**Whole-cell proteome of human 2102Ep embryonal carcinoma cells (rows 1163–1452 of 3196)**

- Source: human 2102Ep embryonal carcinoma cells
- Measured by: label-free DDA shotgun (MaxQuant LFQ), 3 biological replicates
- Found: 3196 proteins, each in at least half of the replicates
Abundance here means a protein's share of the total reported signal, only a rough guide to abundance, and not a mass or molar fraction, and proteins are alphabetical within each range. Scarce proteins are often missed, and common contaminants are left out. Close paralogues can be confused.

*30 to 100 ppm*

| gene name | protein |
| --- | --- |
| AAAS | Aladin |
| ACADM | Medium-chain specific acyl-CoA dehydrogenase, mitochondrial |
| ADD1 | Alpha-adducin |
| ADRM1 | Proteasomal ubiquitin receptor ADRM1 |
| AKR1C2 | Aldo-keto reductase family 1 member C2 |
| ANXA11 | Annexin A11 |
| AP1M1 | AP-1 complex subunit mu-1 |
| AP3D1 | AP-3 complex subunit delta-1 |
| ARFGEF1 | Brefeldin A-inhibited guanine nucleotide-exchange protein 1 |
| ARL3 | ADP-ribosylation factor-like protein 3 |
| ARSL | Arylsulfatase L |
| ATP5PF | ATP synthase peripheral stalk subunit F6, mitochondrial |
| ATP6V0D1 | V-type proton ATPase subunit d 1 |
| BCAS2 | Pre-mRNA-splicing factor SPF27 |
| BLM | RecQ-like DNA helicase BLM |
| BOP1 | Ribosome biogenesis protein BOP1 |
| BYSL | Bystin |
| C12orf57 | Protein C10 |
| CARHSP1 | Calcium-regulated heat-stable protein 1 |
| CARM1 | Histone-arginine methyltransferase CARM1 |
| CCAR1 | Cell division cycle and apoptosis regulator protein 1 |
| CCDC124 | Coiled-coil domain-containing protein 124 |
| CD2AP | CD2-associated protein |
| CD81 | CD81 antigen |
| CHCHD2/CHCHD2P9 | Coiled-coil-helix-coiled-coil-helix domain-containing protein 2 |
| CHCHD3 | MICOS complex subunit MIC19 |
| CHERP | Calcium homeostasis endoplasmic reticulum protein |
| CIAPIN1 | Anamorsin |
| CKB | Creatine kinase B-type |
| CLINT1 | Clathrin interactor 1 |
| CLPX | ATP-dependent clpX-like chaperone, mitochondrial |
| CNOT1 | CCR4-NOT transcription complex subunit 1 |
| COPS2 | COP9 signalosome complex subunit 2 |
| COPZ1 | Coatomer subunit zeta-1 |
| COX6A1 | Cytochrome c oxidase subunit 6A1, mitochondrial |
| COX6C | Cytochrome c oxidase subunit 6C |
| CRMP1 | Dihydropyrimidinase-related protein 1 |
| CRTAP | Cartilage-associated protein |
| CSTF1 | Cleavage stimulation factor subunit 1 |
| CTBP2 | C-terminal-binding protein 2 |
| CTNNBL1 | Beta-catenin-like protein 1 |
| CTSA | Lysosomal protective protein |
| CUTA | Protein CutA |
| CYB5B | Cytochrome b5 type B |
| CYC1 | Cytochrome c1, heme protein, mitochondrial |
| CYP2S1 | Cytochrome P450 2S1 |
| DCTPP1 | dCTP pyrophosphatase 1 |
| DDX23 | Probable ATP-dependent RNA helicase DDX23 |
| DECR1 | 2,4-dienoyl-CoA reductase [(3E)-enoyl-CoA-producing], mitochondrial |
| DIABLO | Diablo IAP-binding mitochondrial protein |
| DLAT | Dihydrolipoyllysine-residue acetyltransferase component of pyruvate dehydrogenase complex, mitochondrial |
| DNAJB1 | DnaJ homolog subfamily B member 1 |
| DNAJB11 | DnaJ homolog subfamily B member 11 |
| DNPEP | Aspartyl aminopeptidase |
| DPP3 | Dipeptidyl peptidase 3 |
| DRG1 | Developmentally-regulated GTP-binding protein 1 |
| DYNC1I2 | Cytoplasmic dynein 1 intermediate chain 2 |
| DYNC1LI1 | Cytoplasmic dynein 1 light intermediate chain 1 |
| EEF1E1 | Eukaryotic translation elongation factor 1 epsilon-1 |
| EIF2A | Eukaryotic translation initiation factor 2A |
| EIF2B1 | Translation initiation factor eIF2B subunit alpha |
| EMC1 | ER membrane protein complex subunit 1 |
| ERGIC1 | Endoplasmic reticulum-Golgi intermediate compartment protein 1 |
| ESRP1 | Epithelial splicing regulatory protein 1 |
| EXOSC10 | Exosome complex component 10 |
| F11R | Junctional adhesion molecule A |
| FAF2 | FAS-associated factor 2 |
| FAM136A | Protein FAM136A |
| FAM98A | Protein FAM98A |
| FAM98B | Protein FAM98B |
| FGD4 | FYVE, RhoGEF and PH domain-containing protein 4 |
| FHL1 | Four and a half LIM domains protein 1 |
| FLII | Protein flightless-1 homolog |
| FTSJ3 | pre-rRNA 2'-O-ribose RNA methyltransferase FTSJ3 |
| GAR1 | H/ACA ribonucleoprotein complex subunit 1 |
| GBA1 | Lysosomal acid glucosylceramidase |
| GLB1 | Beta-galactosidase |
| GMFB | Glia maturation factor beta |
| GNL3 | Guanine nucleotide-binding protein-like 3 |
| GPD2 | Glycerol-3-phosphate dehydrogenase, mitochondrial |
| GPS1 | COP9 signalosome complex subunit 1 |
| GRPEL1 | GrpE protein homolog 1, mitochondrial |
| GSS | Glutathione synthetase |
| GYG1 | Glycogenin-1 |
| HAT1 | Histone acetyltransferase type B catalytic subunit |
| HDGF | Hepatoma-derived growth factor |
| HDGFL2 | Hepatoma-derived growth factor-related protein 2 |
| HGS | Hepatocyte growth factor-regulated tyrosine kinase substrate |
| HINT2 | Adenosine 5'-monophosphoramidase HINT2 |
| HMGCS1 | Hydroxymethylglutaryl-CoA synthase, cytoplasmic |
| HNRNPLL | Heterogeneous nuclear ribonucleoprotein L-like |
| HPDL | 4-hydroxyphenylpyruvate dioxygenase-like protein |
| HRAS | GTPase HRas |
| HSPB6 | Heat shock protein beta-6 |
| IDE | Insulin-degrading enzyme |
| IDH3A | Isocitrate dehydrogenase [NAD] subunit alpha, mitochondrial |
| IDH3B | Isocitrate dehydrogenase [NAD] subunit beta, mitochondrial |
| ILK | Scaffold protein ILK |
| IPO4 | Importin-4 |
| IPO9 | Importin-9 |
| IQGAP2 | Ras GTPase-activating-like protein IQGAP2 |
| IST1 | IST1 homolog |
| JPT2 | Jupiter microtubule associated homolog 2 |
| KLC1 | Kinesin light chain 1 |
| KPNA4 | Importin subunit alpha-3 |
| LACTB2 | Endoribonuclease LACTB2 |
| LAMC1 | Laminin subunit gamma-1 |
| LAMTOR1 | Ragulator complex protein LAMTOR1 |
| LAS1L | Ribosomal biogenesis protein LAS1L |
| LGALS3BP | Galectin-3-binding protein |
| LPCAT1 | Lysophosphatidylcholine acyltransferase 1 |
| LSM2 | U6 snRNA-associated Sm-like protein LSm2 |
| LSM6 | U6 snRNA-associated Sm-like protein LSm6 |
| LUC7L3 | Luc7-like protein 3 |
| LYAR | Cell growth-regulating nucleolar protein |
| MAN2B1 | Lysosomal alpha-mannosidase |
| MMS19 | MMS19 nucleotide excision repair protein homolog |
| MRTO4 | mRNA turnover protein 4 homolog |
| MTA3 | Metastasis-associated protein MTA3 |
| MYO1C | Unconventional myosin-Ic |
| MYOF | Myoferlin |
| NAA10 | N-alpha-acetyltransferase 10 |
| NAGK | N-acetyl-D-glucosamine kinase |
| NCKAP1 | Nck-associated protein 1 |
| NCLN | BOS complex subunit NCLN |
| NDUFA4 | Cytochrome c oxidase subunit NDUFA4 |
| NDUFA8 | NADH dehydrogenase [ubiquinone] 1 alpha subcomplex subunit 8 |
| NDUFA9 | NADH dehydrogenase [ubiquinone] 1 alpha subcomplex subunit 9, mitochondrial |
| NDUFB10 | NADH dehydrogenase [ubiquinone] 1 beta subcomplex subunit 10 |
| NDUFS3 | NADH dehydrogenase [ubiquinone] iron-sulfur protein 3, mitochondrial |
| NEDD8 | Ubiquitin-like protein NEDD8 |
| NHP2 | H/ACA ribonucleoprotein complex subunit 2 |
| NIPSNAP1 | Protein NipSnap homolog 1 |
| NIPSNAP2 | Protein NipSnap homolog 2 |
| NIT2 | Omega-amidase NIT2 |
| NLN | Neurolysin, mitochondrial |
| NOL11 | Nucleolar protein 11 |
| NOP10 | H/ACA ribonucleoprotein complex subunit 3 |
| NPC1 | NPC intracellular cholesterol transporter 1 |
| NPLOC4 | Nuclear protein localization protein 4 homolog |
| NQO1 | NAD(P)H dehydrogenase [quinone] 1 |
| NUCKS1 | Nuclear ubiquitous casein and cyclin-dependent kinase substrate 1 |
| NUDCD1 | NudC domain-containing protein 1 |
| NUP133 | Nuclear pore complex protein Nup133 |
| NUP160 | Nuclear pore complex protein Nup160 |
| NUP210 | Nuclear pore membrane glycoprotein 210 |
| OGA | Protein O-GlcNAcase |
| OSBPL8 | Oxysterol-binding protein-related protein 8 |
| OXSR1 | Serine/threonine-protein kinase OSR1 |
| P3H1 | Prolyl 3-hydroxylase 1 |
| PABPN1 | Polyadenylate-binding protein 2 |
| PAFAH1B1 | Platelet-activating factor acetylhydrolase IB subunit beta |
| PAFAH1B2 | Platelet-activating factor acetylhydrolase IB subunit alpha2 |
| PAK1 | Serine/threonine-protein kinase PAK 1 |
| PBDC1 | Protein PBDC1 |
| PDAP1 | 28 kDa heat- and acid-stable phosphoprotein |
| PDCD5 | Programmed cell death protein 5 |
| PDLIM1 | PDZ and LIM domain protein 1 |
| PDS5A | Sister chromatid cohesion protein PDS5 homolog A |
| PDXK | Pyridoxal kinase |
| PFDN1 | Prefoldin subunit 1 |
| PFDN6 | Prefoldin subunit 6 |
| PFKM | ATP-dependent 6-phosphofructokinase, muscle type |
| PGAM5 | Serine/threonine-protein phosphatase PGAM5, mitochondrial |
| PGM2 | Phosphopentomutase |
| PHF5A | PHD finger-like domain-containing protein 5A |
| PIN1 | Peptidyl-prolyl cis-trans isomerase NIMA-interacting 1 |
| PIN4 | Peptidyl-prolyl cis-trans isomerase NIMA-interacting 4 |
| PITRM1 | Presequence protease, mitochondrial |
| PLEKHA5 | Pleckstrin homology domain-containing family A member 5 |
| PMPCA | Mitochondrial-processing peptidase subunit alpha |
| PNPT1 | Polyribonucleotide nucleotidyltransferase 1, mitochondrial |
| POFUT1 | GDP-fucose protein O-fucosyltransferase 1 |
| POLR2A | DNA-directed RNA polymerase II subunit RPB1 |
| PPM1B | Protein phosphatase 1B |
| PPP1CC | Serine/threonine-protein phosphatase PP1-gamma catalytic subunit |
| PPP1R12A | Protein phosphatase 1 regulatory subunit 12A |
| PPP1R7 | Protein phosphatase 1 regulatory subunit 7 |
| PPP2R2A | Serine/threonine-protein phosphatase 2A 55 kDa regulatory subunit B alpha isoform |
| PPP5C | Serine/threonine-protein phosphatase 5 |
| PREP | Prolyl endopeptidase |
| PRKAR1A | cAMP-dependent protein kinase type I-alpha regulatory subunit |
| PRKAR2A | cAMP-dependent protein kinase type II-alpha regulatory subunit |
| PRKG1 | cGMP-dependent protein kinase 1 |
| PRODH | Proline dehydrogenase 1, mitochondrial |
| PRPF4 | U4/U6 small nuclear ribonucleoprotein Prp4 |
| PRPF40A | Pre-mRNA-processing factor 40 homolog A |
| PRPF6 | Pre-mRNA-processing factor 6 |
| PRPSAP2 | Phosphoribosyl pyrophosphate synthase-associated protein 2 |
| PRRC1 | Protein PRRC1 |
| PTPN1 | Tyrosine-protein phosphatase non-receptor type 1 |
| PYGL | Glycogen phosphorylase, liver form |
| RAE1 | mRNA export factor RAE1 |
| RAVER1 | Ribonucleoprotein PTB-binding 1 |
| RBBP7 | Histone-binding protein RBBP7 |
| RBM25 | RNA-binding protein 25 |
| RBM3 | RNA-binding protein 3 |
| RBM4/RBM4B | RNA-binding protein 4 |
| RER1 | Protein RER1 |
| REXO2 | Oligoribonuclease, mitochondrial |
| RFC2 | Replication factor C subunit 2 |
| RHOG | Rho-related GTP-binding protein RhoG |
| RNPS1 | RNA-binding protein with serine-rich domain 1 |
| RO60 | RNA-binding protein RO60 |
| RPA3 | Replication protein A 14 kDa subunit |
| RRAS2 | Ras-related protein R-Ras2 |
| RRM1 | Ribonucleoside-diphosphate reductase large subunit |
| RRP1B | Ribosomal RNA processing protein 1 homolog B |
| RRP9 | U3 small nucleolar RNA-interacting protein 2 |
| RTN3 | Reticulon-3 |
| SACM1L | Phosphatidylinositol-3-phosphatase SAC1 |
| SALL4 | Sal-like protein 4 |
| SAP18 | Histone deacetylase complex subunit SAP18 |
| SBDS | Ribosome maturation protein SBDS |
| SCFD1 | Sec1 family domain-containing protein 1 |
| SCP2 | Sterol carrier protein 2 |
| SDCBP | Syntenin-1 |
| SEC22B | Vesicle-trafficking protein SEC22b |
| SEC24D | Protein transport protein Sec24D |
| SF3B5 | Splicing factor 3B subunit 5 |
| SFXN1 | Sideroflexin-1 |
| SGTA | Small glutamine-rich tetratricopeptide repeat-containing protein alpha |
| SH3BGRL | Adapter SH3BGRL |
| SH3GL1 | Endophilin-A2 |
| SHPK | Sedoheptulokinase |
| SKP1 | S-phase kinase-associated protein 1 |
| SMARCA4 | SWI/SNF-related matrix-associated actin-dependent regulator of chromatin subfamily A member 4 |
| SMC1A | Structural maintenance of chromosomes protein 1A |
| SMC3 | Structural maintenance of chromosomes protein 3 |
| SNRPB2 | U2 small nuclear ribonucleoprotein B'' |
| SNRPC | U1 small nuclear ribonucleoprotein C |
| SNX3 | Sorting nexin-3 |
| SPARC | SPARC |
| SQOR | Sulfide:quinone oxidoreductase, mitochondrial |
| SQSTM1 | Sequestosome-1 |
| SRP14 | Signal recognition particle 14 kDa protein |
| SRP68 | Signal recognition particle subunit SRP68 |
| SRP72 | Signal recognition particle subunit SRP72 |
| SRSF10 | Serine/arginine-rich splicing factor 10 |
| SRSF5 | Serine/arginine-rich splicing factor 5 |
| SSR1 | Translocon-associated protein subunit alpha |
| SUCLA2 | Succinate--CoA ligase [ADP-forming] subunit beta, mitochondrial |
| SUCLG1 | Succinate--CoA ligase [ADP/GDP-forming] subunit alpha, mitochondrial |
| SYPL1 | Synaptophysin-like protein 1 |
| TBCB | Tubulin-folding cofactor B |
| TBCD | Tubulin-specific chaperone D |
| TBCE | Tubulin-specific chaperone E |
| TBRG4 | FAST kinase domain-containing protein 4 |
| TFG | Protein TFG |
| TGFBI | Transforming growth factor-beta-induced protein ig-h3 |
| THOP1 | Thimet oligopeptidase |
| THUMPD1 | THUMP domain-containing protein 1 |
| TIMM50 | Mitochondrial import inner membrane translocase subunit TIM50 |
| TJP1 | Tight junction protein 1 |
| TJP2 | Tight junction protein 2 |
| TM9SF3 | Transmembrane 9 superfamily member 3 |
| TMED7 | Transmembrane emp24 domain-containing protein 7 |
| TMEM33 | Transmembrane protein 33 |
| TMOD3 | Tropomodulin-3 |
| TOMM22 | Mitochondrial import receptor subunit TOM22 homolog |
| TOP2B | DNA topoisomerase 2-beta |
| TPM1 | Tropomyosin alpha-1 chain |
| TPP2 | Tripeptidyl-peptidase 2 |
| TRA2A | Transformer-2 protein homolog alpha |
| TRIM25 | E3 ubiquitin/ISG15 ligase TRIM25 |
| TRMT10C | tRNA methyltransferase 10 homolog C |
| TTC1 | Tetratricopeptide repeat protein 1 |
| TTN | Titin |
| TUBB4A | Tubulin beta-4A chain |
| UBAP2L | Ubiquitin-associated protein 2-like |
| UBLCP1 | Ubiquitin-like domain-containing CTD phosphatase 1 |
| UBTF | Nucleolar transcription factor 1 |
| UQCRH | Cytochrome b-c1 complex subunit 6, mitochondrial |
| USP10 | Ubiquitin carboxyl-terminal hydrolase 10 |
| USP9X/USP9Y | Ubiquitin carboxyl-terminal hydrolase 9X |
| UTP20 | Small subunit processome component 20 homolog |
| VAMP3/VAMP2 | Vesicle-associated membrane protein 3 |
| VAPB | Vesicle-associated membrane protein-associated protein B/C |
| VBP1 | Prefoldin subunit 3 |
| VPS26A | Vacuolar protein sorting-associated protein 26A |
| VPS29 | Vacuolar protein sorting-associated protein 29 |
| VTA1 | Vacuolar protein sorting-associated protein VTA1 homolog |
| WDR5 | WD repeat-containing protein 5 |
| WNK1 | Serine/threonine-protein kinase WNK1 |
| XPNPEP1 | Xaa-Pro aminopeptidase 1 |
| XPO7 | Exportin-7 |
| XPOT | Exportin-T |
| YKT6 | Synaptobrevin homolog YKT6 |
| ZMPSTE24 | CAAX prenyl protease 1 homolog |
| ZNF326 | DBIRD complex subunit ZNF326 |